Title: Ovis aries JEQ12_005976 – Coatomer subunit delta

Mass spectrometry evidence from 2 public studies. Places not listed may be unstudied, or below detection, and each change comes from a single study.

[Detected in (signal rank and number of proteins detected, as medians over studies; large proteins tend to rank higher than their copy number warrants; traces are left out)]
- liver | #850 of 4800 (1 study)

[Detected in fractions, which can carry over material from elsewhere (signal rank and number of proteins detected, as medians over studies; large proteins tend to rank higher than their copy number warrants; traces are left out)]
- amniotic epithelial cells, culture medium | #480 of 2400 (1 study)
- amniotic epithelial cells, microvesicle-depleted culture medium | #600 of 2100 (1 study)